Homo sapiens LILRA3 (Leukocyte immunoglobulin-like receptor subfamily A member 3)

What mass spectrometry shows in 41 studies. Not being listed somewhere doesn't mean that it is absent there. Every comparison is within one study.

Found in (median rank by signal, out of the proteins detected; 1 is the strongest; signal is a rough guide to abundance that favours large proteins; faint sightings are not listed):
• blood neutrophils  #670 of 3800 (9 studies, middle half 620 to 760)
• neutrophils  #800 of 2900 (5 studies, 390 to 1200)
• blood plasma  #460 of 750 (8 studies, middle half 390 to 560)
• drain fluid  #780 of 1500 (1 study)
• surgical drain fluid  #1000 of 1700 (1 study)
• kidney  #1900 of 2900 (1 study)
• low-density neutrophils  #2100 of 3200 (1 study)
• peripheral blood mononuclear cells  #3900 of 6600 (1 study)
• pelvis  #3700 of 5400 (1 study)
• iPSC-derived cardiomyocytes  #3900 of 6000 (1 study)
• vertebra  #3900 of 5700 (1 study)
• monocyte-derived macrophages  #4000 of 5800 (1 study)
• thoracic aorta  #4700 of 6800 (1 study)
• lung  #6000 of 8800 (1 study)

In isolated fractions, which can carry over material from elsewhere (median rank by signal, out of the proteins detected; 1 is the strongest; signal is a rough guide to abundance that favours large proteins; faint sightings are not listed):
• neutrophils, neutrophil extracellular traps  #79 of 640 (1 study)
• blood plasma, perchloric acid-soluble fraction  #160 of 660 (1 study)
• blood plasma, depleted of abundant proteins  #230 of 1100 (7 studies, 120 to 640)

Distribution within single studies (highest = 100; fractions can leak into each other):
• Kupffer cells 100

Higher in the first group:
• high-abundance-protein-depleted serum from adult humans | COVID-19 patients vs healthy controls | 1.7-fold (n=7)
• human iPSC-derived macrophages (KOLF2 line) differentiated in culture | LPS (24 h) vs unstimulated | 3.9-fold (n=3)
• sonicate fluid from arthroplasty components removed at revision surgery from people | periprosthetic joint infection vs non-infectious arthroplasty failure | 2.4-fold (n=24)

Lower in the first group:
• serum from human adults depleted of abundant proteins | 4 months after COVID-19 vs acute phase | 1.9-fold (n=16)
• human monocyte-derived macrophages | metformin vs no metformin, both with IFN-gamma | 2-fold (n=8)

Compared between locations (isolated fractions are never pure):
• Homo sapiens | low-density vs normal-density neutrophils, both from G-CSF-treated donors | 7.3-fold lower (n=6)